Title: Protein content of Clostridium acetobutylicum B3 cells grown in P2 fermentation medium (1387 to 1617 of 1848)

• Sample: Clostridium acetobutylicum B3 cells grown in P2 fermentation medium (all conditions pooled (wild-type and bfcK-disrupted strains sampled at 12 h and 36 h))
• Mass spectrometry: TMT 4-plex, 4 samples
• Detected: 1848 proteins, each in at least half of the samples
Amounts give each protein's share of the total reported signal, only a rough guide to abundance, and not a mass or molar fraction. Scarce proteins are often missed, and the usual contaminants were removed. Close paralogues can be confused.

symbol	protein name	amount (ppm)
atpB	ATP synthase subunit a	120
CA_C0494	mRNA interferase	120
CA_C0208	Predicted membrane protein CF-20 family	120
CA_C3370	Predicted transcriptional regulator	120
CA_C2675	Uncharcterized protein, YECD B.subtilis homolog	120
CA_C0729	DUF4317 domain-containing protein	120
CA_C1336	Spore coat associated protein JA (CotJA)	120
CA_C2995	PTS system (Glucose-specific) component IIA	120
mltG	Endolytic murein transglycosylase	120
motA	Chemotaxis motility protein A, gene motA	120
CA_C0475	HD-GYP domain	120
CA_C1414	TerE family protein, ortholog of stress responce protein SCP2 (YCEC) B.subtilis	120
CA_C1603	Diverged enzyme related to 2-5 RNA ligase, ortholog YJCG B.subtilis	120
CA_C3219	Membrane associated histidine kinase with HAMP domain	120
CA_C0379	Transcriptional regulator, GntR family	120
feoB	Ferrous iron transport protein B	120
CA_C1777	Nudix (MutT-like) hydrolase	120
CA_C2408	Glycosyltransferase	120
CA_C1292	Membrane protein containing HD superfamily hydrolase domain, YQFF ortholog	120
CA_C2939	Response regulator (CheY-like receiver domain and HTH-type DNA-binding domain)	110
CA_C1985	Lipoprotein	110
CA_C0521	DUF1540 domain-containing protein	110
patA	Aminotransferase	110
acpS	Holo-[acyl-carrier-protein] synthase	110
nrdR	Transcriptional repressor NrdR	110
CA_C3561	ABC-type transporter, permease component	110
CA_C2828	Nudix (MutT) family hydrolase/pyrophosphatase	110
CA_C2552	Predicted transcriptional regulator CRO family	110
CA_C3495	Multimeric flavodoxin WrbA family protein	110
CA_C1637	Uncharacterized protein	110
CA_C2486	Transcriptional regulator, MarR/EmrR family	110
CA_C1811	ATP-dependent Clp protease proteolytic subunit	110
CA_C0632	Predicted phosphatase	110
CA_C0353	2,3-cyclic-nucleotide 2phosphodiesterase (Duplication)	110
CA_C3080	Uncharacterized protein	110
CA_C2635	Uncharacterized protein	110
CA_C0397	Predicted sugar phosphate aminotransferase involved in capsule formation	110
CA_C3071	Glycosyltransferase	110
feoA	FeoA protein, involved in Fe2+ transport	110
CA_C2311	Nitroreductase family protein	110
CA_C0174	Response regulator, CheY-like receiver domain and HTH DNA-binding domain	110
CA_C1420	Protein CA_C1420	110
CA_P0153	Predicted transcriptional regulator	110
CA_C1093	Hypothetical secreted protein	110
CA_C2756	MDR-type ABC transporter (Membrane associated ATPase)	110
CA_C1021	Predicted Fe-S oxidoreductases	110
kdgK	2-keto-3-deoxygluconate kinase (Gene kdgK)	110
CA_C3021	Possible phosphoglycerate mutase	110
def1	Peptide deformylase 1	110
ssb3/ssb2	Single-stranded DNA-binding protein 3	110
CA_C0545	Uncharacterized small protein, homolog of Treponema (6136517)	110
CA_C3166	UPF0251 protein CA_C3166	110
sbcD	Nuclease SbcCD subunit D	110
arsc	Arsenate reductase, arsC, protein-tyrosine-phosphatase family enzyme	110
CA_C0060	Predicted membrane protein	110
CA_C0625	Possible periplasmic aspartyl protease	110
CA_C1850	Transcriptional regulators, RpiR family	110
CA_C1475	Proline/glycine betaine ABC transport system, ATPase component	100
CA_C2488	Uncharacterized conserved protein, YTFE family	100
CA_C1996	Uncharacterized protein	100
CA_C0849	Predicted transcriptional regulator	100
lacR	Lactose phosphotransferase system repressor lacR	100
tgt	Queuine tRNA-ribosyltransferase	100
CA_C2496	Predicted phosphatase of HAD hydrolase superfamily	100
CA_C2886	Uncharacterized conserved protein, predicted metal-dependent enzyme, YQHQ B.subtilis ortholog	100
ruvA	Holliday junction branch migration complex subunit RuvA	100
CA_C2616	Predicted iron-dependent transcription repressor	100
CA_C0775	ATP-utilizing enzyme of the PP-loop superfamily	100
CA_C2556	Endoglucanase, family 26 S-layer homology domain	100
CA_C3141	RNA-binding protein CA_C3141	100
CA_C2967	Alpha-acetolactate decarboxylase	100
CA_C1866	Putative 4-Cys ferredoxin	100
CA_C1552	Response regulator (CheY-like receiver domain and HTH DNA-binding domain)	100
CA_C0866	ABC-type multidrug transport system, ATPase component	100
CA_C2409	Transglutaminase-like enzyme, putative cysteine protease	100
coaX	Type III pantothenate kinase	100
CA_C0673	L-serine dehydratase, beta chain	100
CA_C2935	Predicted acetyltransferase	100
CA_C3624	6-carboxy-5,6,7,8-tetrahydropterin synthase	100
CA_P0013	FAD dependent dehydrogenase	100
CA_P0047	Sulphohydrolase/Glycosulfatase, Zn-dependent hydrolase	99
CA_C0781	DUF2262 domain-containing protein	99
CA_C1496	Uncharacterized protein, homolog of YCGL B.subtilis	99
CA_C3655	Heavy-metal transporting P-type ATPase	98
CA_C0009	Uncharacterized conserved protein, ortholog of YRXA B.subtilis	98
CA_C3009	Xylanase/chitin deacetylase family protein	98
CA_C3611	Regulatory protein related to malT, positive regulator of mal regulon (ATPase and HTH-type DNA-binding domain)	98
CA_C2853	Uncharacterized protein	97
CA_C2839	Inactive homolog of metal-dependent proteases. YDIC B.subtilis ortholog	96
CA_C0026	KANL3/Tex30 alpha/beta hydrolase-like domain-containing protein	96
CA_C1608	HIT family hydrolase	96
CA_C2623	Possible sensorory transduction protein, containing AAA ATPase domain, TPR repeats domain, GGDEF domain and GAF domain	96
CA_C3549	Subtilisin-like serine protease	96
CA_C3285	Predicted amino acid transporter	95
CA_C1455	Two-component system regulator (CheY domain and HTH-like DNA-binding domain)	94
CA_C1681	UPF0473 protein CA_C1681	94
CA_C0951	Ferric uptake regulation protein	94
CA_C0629	Predicted hydrolase of the HAD family	94
murK	N-acetylmuramic acid/N-acetylglucosamine kinase	94
CA_C0572	Predicted membrane protein	93
CA_C1912	Uncharacterized phage related protein	93
CA_P0145	Uncharacterized protein	93
CA_C2573	Predicted S-adenosylmethionine-dependent methyltransferase	93
CA_P0149	Xre family DNA-binding domain and TRP-repeats containing protein	93
CA_C0634	Predicted membrane protein	93
CA_C3447	Protein-disulfide isomerases DsbC/DsbG	93
CA_C0587	Flavodoxin	93
CA_C1861	Fragment flavodoxin oxidoreductase	92
CA_C3000	YvlB/LiaX N-terminal domain-containing protein	92
CA_C0684	CBS domains	92
cbiK	Anaerobic Cobalt chelatase, cbiK	92
CA_C1029	FeoA-like protein, involved in iron transport	92
CA_C1313	Uncharacterized protein	92
ssb1	Single-stranded DNA-binding protein 1	91
CA_C2241	Cation transport P-type ATPase	91
CA_C0903	Sensory transduction histidine kinase	91
CA_C3423	Acetyltransferase (Ribosomal protein N-acetylase subfamily)	91
CA_C0037	MinD family ATPase from ParA/SOJ subfamily	91
rlmN	Probable dual-specificity RNA methyltransferase RlmN	91
nusB	Transcription antitermination protein NusB	90
CA_C2298	Predicted nucleotidyltransferase	90
CA_C1462	Levanase/invertase	90
CA_C0803	Uncharacterized protein	90
gabT	4-aminobutyrate aminotransferase (PLP-dependent)	90
CA_C1576	Predicted oxidoreductase, ortholog of GSP39 B.subtilis	89
CA_C0697	Galactose mutarotase related enzyme	89
CA_C1691	Predicted glycosyltransferase	89
CA_C3376	Possible pectin degradation protein (Sugar phosphate isomerase family)	89
CA_C3601	Nudix (MutT) family hydrolase	88
CA_C2772	Permease	88
CA_C2546	Transcriptional regulator, FadR family	87
CA_C1016	SpoVB related membrane protein	87
kduD	2 deoxy-D-gluconate 3-dehydrogenase	87
CA_C0876	Transcriptional regulator, MarR/EmrR family	87
rnhB	Ribonuclease HII	87
CA_C2477	Uncharacterized protein	87
CA_P0048	Related to methyl-accepting chemotaxis protein	87
CA_C3039	Hypothetical secreted protein	86
fer	Ferredoxin	86
flgD	Basal-body rod modification protein FlgD	86
CA_C0586	CheX protein (Uncharacterized ORF in chemotaxis operon)	86
CA_C1458	PTS system, fructose(Mannose)-specific IIB	86
CA_C2607	Short-chain alcohol dehydrogenase family protein	86
galK	Galactokinase	85
CA_C3675	Hypothetical secreted protein	85
CA_C0033	ABC1 family protein kinase	85
CA_C3692	Inhibitor_I42 domain-containing protein	85
hprT	Hypoxanthine phosphoribosyltransferase	85
CA_C3606	Transcriptional regulator, AcrR family	84
CA_C0865	Two-component response regulator	84
CA_C3044	CPSD/CAPA conserved membrane protein of Rol/Cld family	84
whiA	Probable cell division protein WhiA	84
hypE	Hydrogenase formation factor (HypE)	84
CA_C0302	Predicted metal-binding protein of ferredoxin fold	84
oppC	Oligopeptide ABC transporter, permease component	84
prmC	Release factor glutamine methyltransferase	83
CA_C0275	Rubrerythrin diiron-binding domain-containing protein	83
CA_C1801	Possibly nucleic acid binding protein similar to ribosomal protein HS6-type, YLXQ B.subtilis ortholog	83
CA_C1234	UPF0735 ACT domain-containing protein CA_C1234	82
CA_C0515	Uncharacterized conserved protein	82
araA2	L-arabinose isomerase 2	82
uraA	Uracil permease UraA/PyrP	82
CA_C2775	Phosphohydrolase from calcineurin family	82
CA_C3525	Uncharacterized conserved protein, YjeB/RRF2 family	82
CA_C1236	Spore coat associated protein JA (CotJA)	81
CA_C0636	Signal transduction protein containing diguanilate cyclase/phosphodiesterase domain (GGDEF)	81
CA_C2625	Predicted membrane protein	81
polC	DNA polymerase III PolC-type	81
CA_C1869	Predicted transcriptional regulator	81
CA_C0651	Nucleoid-associated protein	80
CA_C2447	Uncharacterized protein	80
CA_C3043	CPSC/CAPB subfamily ATPase	80
CA_C1640	Uncharacterized protein, YQCG B.subtilis homolog CF-7 family	80
CA_C3333	Uncharacterized conserved protein, related to pyruvate formate-lyase activating enzyme	80
moaC	Cyclic pyranopterin monophosphate synthase	80
CA_C3070	Glycosyltransferase	80
CA_C2531	S-adenosylmethionine-dependent methyltransferase	79
CA_C1450	Predicted alpha/beta superfamily hydrolase	79
CA_C2453	CBS domain containing protein	79
CA_C2230	Uncharacterized protein of PR1 family, YkwD B.subtilis ortholog	78
CA_C2649	Uncharacterized conserved membrane protein	78
CA_C1022	Thioesterase II of alpha/beta hydrolase superfamily	78
CA_C3534	Site-specific modification DNA-methyltransferase	78
pflA	Pyruvate formate-lyase-activating enzyme	78
CA_C3228	Predicted membrane protein	78
fliK	Flagellar hook-length control protein fliK	77
pyrI	Aspartate carbamoyltransferase regulatory chain	77
CA_C0842	Lipoprotein	77
CA_C2213	Uncharacterized protein	77
rnpA	Ribonuclease P protein component	77
CA_C2236	Uncharacterized conserved protein of YjeB/RRF2 family	77
recN	DNA repair protein RecN	77
truB	tRNA pseudouridine synthase B	76
CA_C0884	cAMP-binding domain (Catabolite gene activator) and regulatory subunit of cAMP-dependent protein kinase	76
CA_C2416	Uncharacterized protein, ErfK family contains peptidoglycan-binding domain	75
CA_C0755	Multimeric flavodoxin WrbA family protein, diverged or disrupted	75
araR	Transcriptional regulator of the LacI family	75
CA_C3396	Nudix (MutT) family hydrolase, C4-type Zn-finger domain containing	74
CA_C3199	tRNA-dihydrouridine synthase	74
flgL	Flagellin	74
CA_C0761	Predicted membrane protein	74
CA_C1710	Fe-S oxidoreductase, related to NifB/MoaA family with PDZ N-terminal domain	73
CA_C2018	Aldehyde:ferredoxin oxidoreductase	73
cbiH	Precorrin-3 methylase	73
CA_P0034	Rhodanese-like domain	72
CA_C3665	Alpha/beta superfamily hydrolase	72
CA_C0645	Similar to spore germination protein	72
CA_C2124	Conserved membrane protein	72
rplV	Large ribosomal subunit protein uL22	72
CA_C2296	Uncharacterized protein, YigZ family	71
CA_C1632	Endonuclease IV	71
CA_P0030	Uncharacterized isochorismatase family protein CA_P0030	71
CA_C3242	Uncharacterized Fe-S protein, PflX (Pyruvate formate lyase activating protein) homolog	70
CA_C3427	PTS system, (Possibly glucose-specific) IIA component	70
spoIIID	Stage III sporulation protein D, SpoIIID	70
CA_C0164	ABC transporter, ATP binding-protein	69
CA_C3686	Metallo-beta-lactamase superfamily hydrolase	69
CA_C3594	Glycosyltransferase	69
CA_C0139	Predicted permease	68
CA_C2383	Predicted xylanase/chitin deacetylase	68
divIB	Cell division protein DivIB	68
infA	Translation initiation factor IF-1	68
CA_C0203	Flavodoxin	67
gpr	Germination protease	67
CA_C1840	Predicted acetyltransferase domain containing protein	67
dacA	Diadenylate cyclase	67
levF	Mannose/fructose-specific phosphotransferase system component IIC	67
CA_C1705	Periplasmic phosphate-binding protein	67
CA_C2739	Predicted acetyltransferase	67
CA_C3720	MazG-like family protein	67
CA_C1647	DUF6985 domain-containing protein	66